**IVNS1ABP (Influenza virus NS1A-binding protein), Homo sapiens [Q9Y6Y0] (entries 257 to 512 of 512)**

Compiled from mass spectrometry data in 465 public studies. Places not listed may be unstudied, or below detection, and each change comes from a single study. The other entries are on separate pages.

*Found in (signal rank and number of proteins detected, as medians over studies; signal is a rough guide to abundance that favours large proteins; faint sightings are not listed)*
Flp-In T-REx 293 cells [rank 4700 of 8300 (1 study)]
KG-1a cells [rank 4000 of 6000 (1 study)]
COR-L24 cells [rank 4700 of 8500 (1 study)]
naive T cells [rank 3800 of 5400 (1 study)]
intestinal organoid monolayers (Homo sapiens with microbial community) [rank 4100 of 6300 (1 study)]
liver sinusoidal endothelial cells [rank 4300 of 6800 (1 study)]
A431 cells [rank 4600 of 7900 (1 study)]
MCF10A cells [rank 4500 of 7400 (3 studies, 3300 to 4600)]
iPSC-derived neural cells [rank 4700 of 8300 (1 study)]
ovarian tumor [rank 4400 of 7300 (3 studies, 3300 to 4700)]
KG-1 cells [rank 4000 of 6000 (1 study)]
transplanted colon organoids [rank 4300 of 6700 (1 study)]
kidney tubulointerstitium [rank 4300 of 6800 (1 study)]
kidney cortex [rank 4100 of 6200 (1 study)]
Hep3B2.1-7 cells [rank 4300 of 6600 (1 study)]
osteoblasts [rank 4400 of 7100 (1 study)]
Huh7 cells (Homo sapiens with Severe acute respiratory syndrome coronavirus 2) [rank 4600 of 7600 (1 study)]
JJN-3 cells [rank 4900 of 8400 (1 study)]
esophagus [rank 4100 of 6000 (1 study)]
mesangial cells [rank 4400 of 6800 (1 study)]
bone marrow plasma cells [rank 4100 of 5900 (1 study)]
iPSC-derived astrocytes [rank 4500 of 6900 (2 studies, 4100 to 4900)]
HUVEC [rank 5100 of 8900 (2 studies, 4600 to 5700)]
HepG2 cells [rank 4900 of 8200 (5 studies, 4600 to 6300)]
foreskin fibroblasts [rank 4600 of 7200 (1 study)]
iPSC-derived astrocytes (Homo sapiens with JC polyomavirus) [rank 4800 of 7600 (1 study)]
urothelial cells [rank 4800 of 7500 (1 study)]
aortic endothelial cells [rank 5100 of 8600 (1 study)]
SW1990 cells [rank 4600 of 7000 (1 study)]
urothelial cells (Homo sapiens with BK polyomavirus) [rank 4800 of 7500 (1 study)]
MEG-01 cells [rank 4800 of 7400 (1 study)]
gastric cancer cell lines [rank 4900 of 7500 (1 study)]
patient-derived tumoroids [rank 4600 of 6600 (1 study)]
293T cells (Homo sapiens with Severe acute respiratory syndrome coronavirus 2) [rank 5000 of 7600 (1 study)]
white matter [rank 4800 of 6900 (1 study)]
MDA-MB-231 cells [rank 5000 of 7300 (8 studies, middle half 4300 to 5300)]
kidney endothelial cells [rank 5400 of 8500 (1 study)]
T-REx-293 cells [rank 4900 of 7100 (2 studies, 3600 to 6200)]
293T cells [rank 5100 of 7600 (1 study)]
lung endothelial cells [rank 5400 of 8500 (1 study)]
MEL202 R625G-DEG cells [rank 5200 of 7900 (1 study)]
OCI-Ly1 cells [rank 5200 of 7900 (1 study)]
cholangiocytes [rank 5100 of 7500 (1 study)]
endothelial colony forming cells [rank 5700 of 8300 (1 study)]
cardiac endothelial cells [rank 5700 of 8400 (1 study)]
PC-3 cells [rank 6300 of 9000 (1 study)]

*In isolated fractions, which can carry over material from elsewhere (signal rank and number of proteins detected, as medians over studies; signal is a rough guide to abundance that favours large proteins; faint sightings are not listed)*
fibroblasts, cytosol [rank 1400 of 6100 (1 study)]
fibroblasts, cytosol (Homo sapiens with Murine respirovirus) [rank 1600 of 5900 (1 study)]

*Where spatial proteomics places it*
cytosol [HEK293 cells, A549 cells]
cytosol, including cytoskeleton [HCC827 cells]

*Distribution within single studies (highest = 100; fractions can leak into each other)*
biliary tract cancer cell lines 100, autonomic ganglia cancer cell lines 66, thyroid cancer cells 53, skin cancer cell lines 46, down to pleura cancer cell lines 19
BT-549 cells 100, HCC1187 cells 95, LCC2 cells 81, MCF7 cells 73, down to HCC1937 cells 49
CAL-51 cells 100, MDA-MB-157 cells 85, MCF7 cells 54, T47D cells 47, down to HCC1419 cells 28
BT-549 cells 100, HCC1599 cells 84, MDA-MB-453 cells 68, MDA-MB-468 cells 64, down to SUM185PE cells 51
embryoid bodies 100, induced pluripotent stem cells 98, foreskin fibroblasts 24
embryoid bodies 100, embryonic stem cells 84, foreskin fibroblasts 48
MM6 cells 100, SKM-1 cells 75, OCI-AML3 cells 73, SIG-M5 cells 56, down to PL-21 cells 14
G-361 cells 100, SK-MEL-1 cells 67, SH-4 cells 55, A375 cells 31, down to SK-MEL-3 cells 8
TALL-104 cells 100, MOLT-16 cells 85, HPB-ALL cells 79, MOLT-17 cells 78, down to REH cells 31
TT cells 100, COR-L24 cells 51, KYSE-270 cells 9
SK-N-AS cells 100, Jurkat cells 97, HEK293T cells 52, CAL-33 cells 43
SNU-182 cells 100, PH5CH hepatocytes 42, Hep3B cells 24, HepG2 cells 19, down to SNU-387 cells 5
SK-MEL-2 cells 100, Jurkat cells 74, MCF7 cells 54, NCI-H2030 cells 51, down to K562 cells 11
SNU-182 cells 100, PH5CH cells 42, PH5CH-LTm cells 33, Hep3B cells 24, down to SNU-387 cells 5
fractions of neural stem cells: cytosol 100, whole 79, nucleus 24
MOLM-16 cells 100, NOMO-1 cells 67, K562 cells 38

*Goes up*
human 22Rv1 prostate cancer cells vs human RWPE-1 benign prostate epithelial cells | 22Rv1 prostate cancer cells vs benign RWPE-1 cells, both in MEM | 2.3x (n=3)
extracellular vesicles isolated from human amniotic fluid | term vs second trimester gestation | 1.9x (n=6)
human ARPE-19 retinal pigment epithelial cells | Y-39983 ROCK inhibitor (1 µM, 48 h) vs vehicle control | 1.9x (n=3)
primary B cells isolated from human peripheral blood and cultured | EBV infection (4 days) vs uninfected | 1.3x (n=3)
human Calu-3 cells | SARS-CoV-2 infection (24 h) vs mock | 1.4x (n=3)
human cultured cells | cysteine vs untreated | 1.6x (n=3)
human HEK293 cells | SDHA knockout vs control | 1.6x (n=3)
human HEK293T cells | chronic heat stress 39 °C for 4 days vs 37 °C, wild type | 1.6x (n=3)
human HEK293T cells | DMAC1 knockout vs wild type | 1.8x (n=3)
human HEK293T cells | NDUFA8 knockout vs wild type | 2.2x (n=3)
human HEK293T cells | NDUFAF1 knockout vs wild type | 1.8x (n=3)
human HEK293T cells | NDUFAF4 knockout vs wild type | 2.3x (n=3); this study has 3 more such comparisons
human hTERT-RPE-1 cells synchronised with palbociclib | 10 h (G2) vs 0 h after release from palbociclib arrest | 1.3x (n=2)
human hTERT-RPE-1 cells synchronised with palbociclib | 15 h (M/early G1) vs 0 h after release from palbociclib arrest | 1.4x (n=2)
human Huh7 hepatoma cells | SARS-CoV infection (48 h) vs mock | 1.4x (n=3)
human induced pluripotent stem cells 201B7 vs human dermal fibroblasts HDF1388 in culture | iPSC 201B7 vs parental dermal fibroblasts | 6.4x (n=3)
human induced pluripotent stem cells differentiated into keratinocytes in culture | passage 0 vs day 17 of differentiation | 1.6x (n=5)
human K029A melanoma cells | pitavastatin plus GGPP vs pitavastatin alone, in BRAF-inhibitor resistant cells | 1.4x (n=3)
human K562 leukemia cells | CDS2 knockout vs control sgRNA | 1.9x (n=4)
human K562 chronic myeloid leukemia cells and their imatinib-resistant derivative ImR | imatinib-resistant ImR vs parental K562, both drug-free | 1.7x (n=4)
IL-2 expanded human MAIT cells isolated from blood and cultured | stimulation (anti-CD3/CD28, IL-12, IL-18, 18 h) vs IL-2 only | 1.5x (n=4)
human MCF10A cells | TGF-β1 (10 days) vs untreated | 2.3x (n=2)
human NCI-H2030 lung cancer cells | CDS2 knockout vs control sgRNA | 2.2x (n=4)
human PSN1 pancreatic cancer cells | JNJ-64619178 plus indisulam (96 h) vs DMSO | 2.1x (n=8)
human ReNcell neural stem cells differentiated into neurons | day 18 vs day 0 of neuronal induction, 3D culture | 1.6x (n=2)
human induced pluripotent stem cell-derived retinal pigment epithelium monolayers | 48 h after enzymatic dissociation vs undissociated monolayer | 1.8x (n=3)
human RWPE-1 benign prostate epithelial cells | KSFM vs MEM culture medium in RWPE-1 cells | 2.5x (n=3)
in vitro differentiated human SGBS adipocytes | rosiglitazone vs DMSO (8 days) | 2x (n=3)
human SK-HEP-1 hepatocellular carcinoma cells | 3D culture vs 2D culture | 1.5x (n=4)
in vitro stimulated primary human T cells | chronic vs acute stimulation at day 6 | 3.2x (n=3)
in vitro stimulated primary human T cells | chronic vs acute stimulation at day 8 | 2.6x (n=3)

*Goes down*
human 1BR3-hTERT immortalized fibroblasts | 6 Gy irradiation (48 h) vs untreated, in PBRM1 knockout cells | 2.6x (n=2)
human A375 melanoma cells | riboflavin-deficient vs 1 µM riboflavin medium, 144 h | 2.9x (n=5)
human A375 melanoma cells | CR-1-31-B (10 nM, 36 h) vs DMSO | quantified only in A375 DMSO (n=4)
human A431 epidermoid carcinoma cells | gefitinib (24 h) vs untreated, both with control siRNA | 1.5x (n=3)
human A431 epidermoid carcinoma cells | gefitinib (48 h) vs untreated, both with control siRNA | 1.7x (n=3)
human A549 cells | PR8 wild-type influenza A virus infection vs mock | quantified only in mock (n=6)
human A549-ACE2 cells | SARS-CoV-2 infection (24 h) vs mock | 1.7x (n=4)
human A549-ACE2 cells | tubercidin vs DMSO, SARS-CoV infected | 1.9x (n=4)
human A549-ACE2 cells | tubercidin vs DMSO, SARS-CoV-2 infected | 2x (n=4)
brain organoids derived from human induced pluripotent stem cells | prototypic OROV BeAn infection vs mock | 4x (n=3)
brain organoids derived from human induced pluripotent stem cells | novel reassortant OROV infection vs mock | 2.6x (n=3)
differentiated epithelial cells of human colon organoids grown in vitro vs stem cells of human colon organoids grown in vitro | differentiated cells vs stem cells | 1.8x (n=3)
primary human coronary artery endothelial cells cultured for 7 days | 1% O2 vs 20% O2 for 7 days | quantified only in 20% O2 (n=5)
10-week cortical organoids differentiated from human induced pluripotent stem cells vs human induced pluripotent stem cells (UCLiOO017-A-1 line) | cortical organoids (BrainPhys medium) vs undifferentiated iPSCs | 2x (n=3)
cultured human cells | covalent PIN1 inhibitor CL41 vs DMSO | 2.4x (n=2)
cultured human cells | covalent PIN1 inhibitor CL71 vs DMSO | 2.1x (n=2)
patient-derived GNS166 glioma stem cells | 5 µM DDI199 (48 h) vs untreated | 3.5x (n=3)
patient-derived GNS166 glioma stem cells cultured as adherent neural stem cell cultures | 5 µM FRB44 vs untreated | 4.6x (n=4)
patient-derived GNS166 glioma stem cells cultured as adherent neural stem cell cultures | 5 µM FRB56 vs untreated | 5.2x (n=4)
human HAP1 cells | NUP58 hypomorphic mutant clones vs empty vector control, both early passage | 1.7x (n=3)
human Hap1 cells | chloroquine vs untreated | 2.2x (n=2)
human FreeStyle 293-F (HEK293) suspension cells | AAV5 triple transfection (72 h) vs mock transfection | 1.7x (n=3)
human HEK293 cells | MRPS27 knockout vs wild type | quantified only in wild-type (n=4)
human HEK293 cells | BI03058451 (1 µM, 24 h) vs DMSO | 2.1x (n=3)
human HEK293 cells | cycloheximide (100 µg/ml, 24 h) vs DMSO | 1.7x (n=3)
human HEK293 cells | CC-885 (1 µM, 24 h) vs DMSO | 2x (n=3)
human HEK293 wild-type cells | hypoxia (1% O2, 1 week) vs normoxia (21% O2) | quantified only in Normoxia (n=3)
human HEK cells with inducible His-tagged SPG7 | doxycycline-induced SPG7 E409Q vs uninduced (DMSO) | 1.5x (n=5)
human HEK293T cells | chronic heat stress 39 °C for 1 day vs 37 °C, Hsp90β knockout | 1.6x (n=3)
human induced pluripotent stem cells undergoing hepatogenic differentiation | day 12 of hepatogenic differentiation vs day 0 undifferentiated | 2.1x (n=4)
human HFFF-TERT fibroblasts | vaccinia virus 18 h vs 18 h mock | 1.5x (n=3)
human HFFF-TERT telomerase-immortalised foreskin fibroblasts | MVA infection with cytosine arabinoside (18 h) vs mock-infected | 1.7x (n=2)
human HL-60 acute myeloid leukemia cells | venetoclax-azacitidine resistant subline vs parental | 2.4x (n=4)
human HMC3 microglial cells | narciclasine (24 h) vs DMSO | 1.6x (n=3)
human HT-1080 fibrosarcoma cells | elesclomol with CuCl2 vs vehicle (DMSO) | 1.6x (n=3)
human HT-1080 fibrosarcoma cells | RSL3 vs vehicle (DMSO) | 1.7x (n=3)
human HT29 colorectal cancer cells | PHD2 and GSTP1 double knockout vs control | 3x (n=3)
NP-40-insoluble fraction of human IMR90 lung fibroblasts | replicative senescent vs proliferative | 2x (n=4)
NP-40-insoluble fraction of human IMR90 lung fibroblasts | replicative senescent vs proliferative, both ATP-supplemented | 1.8x (n=4)
proliferative early-passage human IMR90 lung fibroblasts | Inflachromene (5 days) vs untreated | quantified only in untreated (n=3)
proliferative early-passage human IMR90 lung fibroblasts | serum starvation (0.01% FBS, 1 day) vs complete medium | 2.1x (n=3)
proliferative early-passage human IMR90 lung fibroblasts | hydrogen peroxide (2 h, lysed 24 h later) vs untreated | 1.5x (n=3)
human IMR90 lung fibroblasts | replicative senescence vs proliferative cells | 1.7x (n=4)
induced hepatocytes differentiated from human iPSCs in culture vs human induced pluripotent stem cells | induced hepatocytes vs iPSCs, both control | quantified only in iPSC control (n=5)
human hiPSC-derived Ngn2-induced neurons vs human hiPSCs | Ngn2-induced neurons (18 days) vs hiPSCs | 8.2x (n=2)
H9 human embryonic stem cells differentiating into induced neurons by NGN2 induction | day 1 vs day 0 of neuronal differentiation | 2.1x (n=2)
H9 human embryonic stem cells differentiating into induced neurons by NGN2 induction | day 2 vs day 0 of neuronal differentiation | 3.1x (n=2)
H9 human embryonic stem cells differentiating into induced neurons by NGN2 induction | day 4 vs day 0 of neuronal differentiation | 3.8x (n=2)
H9 human embryonic stem cells differentiating into induced neurons by NGN2 induction | day 6 vs day 0 of neuronal differentiation | 3.6x (n=2); this study has 3 more such comparisons
human iPSC-derived NGN2-induced glial-free excitatory neurons (igNeurons) differentiated from iPSCs | 9 days of differentiation vs undifferentiated iPSCs | 10x (n=3)
human iPSC-derived NGN2-induced glial-free excitatory neurons (igNeurons) differentiated from iPSCs | day 40 neurons vs undifferentiated iPSCs | quantified only in iPSC day 0 (n=3)
human iPSC-derived cells carrying doxycycline-inducible NGN2, cultured feeder-free | day 7 of neuronal induction vs undifferentiated iPSCs | 2.2x (n=3)
human iPSC-derived cells carrying doxycycline-inducible NGN2, cultured feeder-free | day 14 of neuronal induction vs undifferentiated iPSCs | 2.4x (n=3)
human iPSC-derived cardiomyocytes | day 60 vs day 5 of maturation, wild type | 11x (n=3)
human induced pluripotent stem cells differentiated into keratinocytes in culture | day 17 of differentiation vs day 0 | 2.1x (n=5)
human KOLF2.1J iPSCs differentiated into neurons in culture | day 3 of neuronal differentiation vs undifferentiated iPSCs | 1.7x (n=5)
human KOLF2.1J iPSCs differentiated into neurons in culture | day 7 of neuronal differentiation vs undifferentiated iPSCs | 2.4x (n=5)
human KOLF2.1J iPSCs differentiated into neurons in culture | day 10 of neuronal differentiation vs undifferentiated iPSCs | 2.5x (n=5)
human KOLF2.1J iPSCs differentiated into neurons in culture | day 14 of neuronal differentiation vs undifferentiated iPSCs | 2.9x (n=5); this study has 2 more such comparisons
human NGN3-inducible iPSC-derived neurons (NGN3m line) differentiated in culture | day 5 vs day 0 of doxycycline-induced NGN3 differentiation | 1.7x (n=3)
human Ff-I01 iPSCs differentiated into hepatocyte-like cells in 2D culture | day 4 of differentiation vs day 0 iPSCs | 2x (n=2)
human Ff-I01 iPSCs differentiated into hepatocyte-like cells in 2D culture | day 7 of differentiation vs day 0 iPSCs | 2.9x (n=3)
human Ff-I01 iPSCs differentiated into hepatocyte-like cells in 2D culture | day 9 of differentiation vs day 0 iPSCs | 3.1x (n=3)
human Ff-I01 iPSCs differentiated into hepatocyte-like cells in 2D culture | day 11 of differentiation vs day 0 iPSCs | 3.6x (n=3); this study has 3 more such comparisons
human JMSU1 bladder cancer cells | erdafitinib-resistant vs parental | 1.5x (n=3)
human Jurkat T cells | C646 (20 µM) vs DMSO | quantified only in DMSO (n=3)
human K029A melanoma cells | chronic BRAF-inhibitor resistant vs parental, both DMSO-treated | 8x (n=3)
human LNCaP cells | compound T (48 h) vs DMSO | 1.9x (n=3)
human LUHMES cells differentiated towards neurons in culture | day 15 of differentiation vs day 0, wild type | 1.8x (n=3)
human LX2 hepatic stellate cells | A-83-01 vs no inhibitor, both with TGFb | 1.5x (n=3)
human MCF7 breast cancer cells | STARD7 shRNA knockdown vs control shRNA | 2.2x (n=3)
human MCF7 breast cancer cells | tamoxifen-resistant (TAMR) vs parental, both serum-starved and unstimulated | 1.6x (n=3)
human MDA-MB-231 breast cancer cells | palbociclib (7 days) vs DMSO, in serum-containing medium | 1.9x (n=2)
human MDA-MB-231 breast cancer cells | palbociclib (7 days) vs DMSO, serum-free medium for the last 24 h | 1.4x (n=3)
human MEG-01 megakaryoblastic cells | wild-type FLI1 overexpression vs empty vector | 1.5x (n=4)
human MM.1S multiple myeloma cells | palbociclib (24 h) vs DMSO | 1.7x (n=2)
human MM.1S multiple myeloma cells | YKL-06-102 (24 h) vs DMSO | 1.8x (n=2)
human MM.1S multiple myeloma cells | E14 (1 µM, 18 h) vs DMSO | 7.2x (n=4)
human MOLM-14 acute myeloid leukemia cells | 100 nM crenolanib vs DMSO control | 1.3x (n=3)
human MOLM-14 acute myeloid leukemia cells | crenolanib plus HPI-1 combination vs DMSO control | 1.5x (n=3)
human NB1 neuroblastoma cells | ALKAL2 with lorlatinib vs ALKAL2 alone, 24 h | 1.5x (n=2)
human NCI-H1944 lung adenocarcinoma cells | IFN-γ (48 h) vs no IFN-γ, both with negative control siRNA | 1.5x (n=3)
human NCI-H1944 lung adenocarcinoma cells | IFN-γ (48 h) vs no IFN-γ, both with PTP4A1 siRNA | 1.6x (n=3)
human NCI-H660 cells | compound T (48 h) vs DMSO | 1.8x (n=3)
human PANC-1 pancreatic cancer cells | PRLX-93936 (500 nM, 10 h) vs DMSO | 1.6x (n=3)
human PANC-1 pancreatic cancer cells | RMC-7977 (168 h) vs DMSO | 2x (n=3)
human pancreatic ductal adenocarcinoma cells | sotorasib (3 days) vs DMSO | 2.3x (n=3)
human pancreatic ductal adenocarcinoma cells | sotorasib (5 days) vs DMSO | 1.7x (n=3)
human PaTu-8902 pancreatic cancer cells | 5 uM brequinar (24 h) vs DMSO | 1.4x (n=3)
human PaTu-8902 pancreatic cancer cells | 500 nM brequinar (7 days) vs DMSO | 1.4x (n=3)
human PaTu-8902 pancreatic cancer cells | 5 uM brequinar (7 days) vs DMSO | 2.4x (n=3)
human PaTu-8988T pancreatic cancer cells | 5 uM brequinar (24 h) vs DMSO | 1.5x (n=3)
human RD-ES Ewing sarcoma cells with doxycycline-inducible EWSR1-FLI1 shRNA | doxycycline-induced EWSR1-FLI1 knockdown vs untreated | 1.8x (n=3)
human ReNcell neural stem cells differentiated into neurons | day 3 vs day 0 of neuronal induction, 2D culture | 1.7x (n=2)
human SEM B-cell acute lymphoblastic leukemia cells carrying an auxin-inducible degron on CTCF | CTCF degradation by IAA (12 h) vs untreated | 1.4x (n=3)
human SEM B-cell acute lymphoblastic leukemia cells carrying an auxin-inducible degron on CTCF | CTCF degradation by IAA (24 h) vs untreated | 1.6x (n=3)
human SEM B-cell acute lymphoblastic leukemia cells carrying an auxin-inducible degron on CTCF | CTCF degradation by IAA (48 h) vs untreated | 1.8x (n=3)
human SH-SY5Y neuroblastoma cells | retinoic acid (7 days) vs vehicle | quantified only in vehicle 7 d (n=3)
human SH-SY5Y neuroblastoma cells | differentiated vs undifferentiated, wild type | 1.7x (n=3)
human SH-SY5Y neuroblastoma cells | retinoic acid in 10% FBS for 6 days vs undifferentiated | 1.7x (n=3)
human SH-SY5Y neuroblastoma cells | retinoic acid then retinoic acid plus TPA in 10% FBS for 6 days vs undifferentiated | 2.3x (n=3)
human SH-SY5Y neuroblastoma cells | retinoic acid in 3% FBS for 6 days vs undifferentiated | 2x (n=3)
human SH-SY5Y neuroblastoma cells | retinoic acid then retinoic acid plus TPA in 3% FBS for 6 days vs undifferentiated | 1.9x (n=3)
human SH-SY5Y neuroblastoma cells | differentiation for 10 days vs undifferentiated, wild type | 2.9x (n=3)
human SUM159 breast cancer cells | MZ1-resistant vs parental | 2.2x (n=4)
human SW1222 colorectal cancer cells | acidic pH 6.4 vs pH 7.4, both in hypoxia | 1.9x (n=3)
human SW620 colorectal adenocarcinoma cells vs human SW480 colorectal adenocarcinoma cells | SW620 vs SW480 cells | 1.4x (n=3)
PMA-differentiated human THP-1 macrophages | MVA infection (12 h) vs mock-infected (12 h) | 1.5x (n=2)
PMA-differentiated human THP-1 macrophages | MVA infection with cytosine arabinoside (12 h) vs mock-infected (12 h) | 1.5x (n=2)
PMA-differentiated human THP-1 macrophages | heat-inactivated MVA (12 h) vs mock-infected (12 h) | 1.6x (n=2)
human U1 promonocytic cells latently infected with HIV-1 | prostratin vs untreated | 1.9x (n=3)
human U1 promonocytic cells latently infected with HIV-1 | DON vs untreated | 1.9x (n=3)
human U1 promonocytic cells latently infected with HIV-1 | DON plus prostratin vs untreated | 2.2x (n=3)
human U937 promonocytic cells | prostratin vs untreated | 1.8x (n=3)
human U937 promonocytic cells | DON vs untreated | 2.1x (n=3)
human U937 promonocytic cells | DON plus prostratin vs untreated | 2.2x (n=3)
human umbilical vein endothelial cells (HUVEC) cultured under flow or static conditions | laminar shear stress vs static | 1.8x (n=4)
human umbilical vein endothelial cells (HUVEC) cultured under flow or static conditions | oscillatory shear stress vs static | 1.8x (n=4)
human UM-Chor1 chordoma cells expressing Cas9 | TBXT-inhibiting DARPin D4 vs control DARPin E3_5, both with non-targeting sgRNA | 3.6x (n=3)
human UM-Chor1 chordoma cells expressing Cas9 | TBXT-inhibiting DARPin D4 vs control DARPin E3_5, both with IGFBP3 knockout | 3.5x (n=3)

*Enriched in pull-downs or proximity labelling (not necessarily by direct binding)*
co-immunoprecipitates from transfected human cells | IL-12alpha co-IP vs empty vector, both UV-irradiated | 3.1x (n=3)
co-immunoprecipitates from transfected human cells | IL-23alpha co-IP vs empty vector, both UV-irradiated | 4.5x (n=3)
Sid-bait resin pull-downs from human cultured cells | Sid bait pull-down vs resin without bait, untreated cells | 7.8x (n=3)
Sid-bait resin pull-downs from human cultured cells | Sid bait pull-down vs resin without bait, monensin-treated cells | 14x (n=3)
anti-V5 pull-downs from human HAP1 cells | GSE1-V5 pull-down vs untagged control pull-down, both etoposide-treated | 3.3x (n=3)
streptavidin pull-downs from human HCT116 cells | PSMB4-tagged pull-down vs untagged wild-type control, not crosslinked | 2.8x (n=3)
anti-FLAG pull-downs from human HEK293 cells stably expressing FLAG-HA-tagged proteins | KAT6A wild-type pull-down vs GFP alone | quantified only in KAT6A wild-type (n=2)
anti-FLAG pull-downs from human HEK293 cells stably expressing FLAG-HA-tagged proteins | KAT6A WH1 KQ-AA mutant pull-down vs GFP alone | quantified only in KAT6A WH1 mutant (n=3)
Strep affinity pull-downs from human HEK293T cells | TwinStrep-AMPK alpha1 pull-down vs vector control pull-down | quantified only in AMPK alpha1 bait (n=3)
affinity purifications from human OVCAR5 cells | PPP4R3A-Venus vs Venus alone, V5 control cells, untreated | quantified only in V5 R3A (n=3)

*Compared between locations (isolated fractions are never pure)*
Homo sapiens CD4+ T cells | nucleus vs cytosol, resting cells | 2.2x lower (n=3)
Homo sapiens CD4+ T cells | membrane/organelle fraction vs cytosol, resting cells | 2.2x lower (n=3)
Homo sapiens | fibroblasts vs iPSCs | 4.1x lower (n=3)
Homo sapiens | foreskin fibroblasts vs H9 embryonic stem cells | 1.8x lower (n=3)
Homo sapiens | foreskin fibroblasts vs HS980 embryonic stem cells | 1.6x lower (n=3)
Homo sapiens HEK293F cells | nuclear fraction vs cytoplasmic fraction | quantified only in cytoplasm input (n=4)
Homo sapiens | HepG2 cells vs PH5CH hepatocytes | 2x lower (n=3)
Homo sapiens | HLE cells vs PH5CH hepatocytes | 2.4x lower (n=3)
Homo sapiens | hiPS cells vs HEK293 cells, both carrying inducible KRAB-dCas9 | 6.7x higher (n=3)
human neural stem cells | nucleus vs whole cell input | 3.2x lower (n=4)
human neural stem cells | nucleus vs cytosol | 4.1x lower (n=4)
Homo sapiens | hSYN1::dTomato+ neurons vs SOX2::EGFP+ progenitors at day 60 | 1.7x lower (n=3)
Homo sapiens | hSYN1::dTomato+ neurons vs SOX2::EGFP+ progenitors at day 90 | 1.7x lower (n=3)

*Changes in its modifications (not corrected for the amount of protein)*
S271 phosphorylation (Q9Y6Y0): human BL-2 Burkitt lymphoma cells | 30 min anti-IgM stimulation vs unstimulated, both with DMSO solvent | 3x higher (n=2)
S276 phosphorylation (Q9Y6Y0): human BL-2 Burkitt lymphoma cells | 30 min anti-IgM stimulation vs unstimulated, both with DMSO solvent | 2.3x higher (n=2)
S277 phosphorylation (Q9Y6Y0): human NCI-H358 lung cancer cells | MRTX1257 (24 h) vs DMSO | 1.9x lower (n=4)
S277 phosphorylation (Q9Y6Y0): human MIA PaCa-2 pancreatic cancer cells | MRTX1257 (24 h) vs DMSO | 1.8x lower (n=4)
S338 phosphorylation (Q9Y6Y0): human cardiac myocytes (HCM) in culture | 10% serum (10 min) vs untreated | 1.5x higher (n=4)
S338 phosphorylation (Q9Y6Y0): human NCI-H358 lung cancer cells | MRTX1257 (24 h) vs DMSO | 1.5x lower (n=4)
S338 phosphorylation (Q9Y6Y0): human OVCAR5 ovarian cancer cells | cisplatin for 24 h vs untreated, V5 control cells | 4x lower (n=4)
S338 phosphorylation (Q9Y6Y0): human retinal pigment epithelial cells | USP7 inhibitor (2 h) vs untreated | 1.4x lower (n=3)
S338 phosphorylation (Q9Y6Y0): human retinal pigment epithelial cells | USP7 inhibitor (4 h) vs untreated | 1.7x lower (n=2)
S338 phosphorylation (Q9Y6Y0): human retinal pigment epithelial cells | okadaic acid vs untreated | 2.4x lower (n=3)
S338 phosphorylation (Q9Y6Y0): human SU-DHL-4 cells | additional 10% serum (10 min) vs untreated | 1.9x higher (n=4)
S352 phosphorylation (Q9Y6Y0): human BT-474 cells | 10% serum (10 min) vs untreated | 3.6x lower (n=4)
S352 phosphorylation (Q9Y6Y0): human HaCaT cells | 10% serum (10 min) vs untreated | 2.2x higher (n=4)
T330 phosphorylation (Q9Y6Y0): human D425 medulloblastoma cells | bFGF (50 ng/ml, 5 min) vs PBS, both with DMSO pretreatment | 1.6x higher (n=3)
T330 phosphorylation (Q9Y6Y0): human D425 medulloblastoma cells | bFGF (50 ng/ml, 5 min) vs PBS, both with Prostetin pretreatment | 1.6x higher (n=3)
Y474 tyrosine phosphorylation (Q9Y6Y0): human TMD8 B-cell lymphoma cells expressing analog-sensitive CSK-T266G | 3-IB-PP1 (15 min) vs DMSO | 2x higher (n=2)